## Schizosaccharomyces pombe SPAC25G10.08, Eukaryotic translation initiation factor 3 subunit B

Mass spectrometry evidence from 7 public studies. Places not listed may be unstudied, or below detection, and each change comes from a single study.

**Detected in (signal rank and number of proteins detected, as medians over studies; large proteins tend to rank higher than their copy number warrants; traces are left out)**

- cultured cells — rank 190 of 1800 (4 studies, 140 to 260)

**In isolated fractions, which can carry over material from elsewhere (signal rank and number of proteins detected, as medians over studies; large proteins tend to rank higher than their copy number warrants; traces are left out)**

- cultured cells, culture medium — rank 440 of 2800 (1 study)

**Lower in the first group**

- Schizosaccharomyces pombe whole-cell lysates; phosphate-free medium for 4 h vs before starvation: 1.3x
- Schizosaccharomyces pombe whole-cell lysates; phosphate-free medium for 8 h vs before starvation: 1.6x
- Schizosaccharomyces pombe whole-cell lysates; phosphate-free medium for 12 h vs before starvation: 1.7x
- Schizosaccharomyces pombe whole-cell lysates; phosphate-free medium for 24 h vs before starvation: 1.8x

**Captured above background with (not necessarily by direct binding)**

- anti-HA pull-downs from fission yeast cells; Ino80-3HA pull-down vs untagged control: 3.1x (n=3)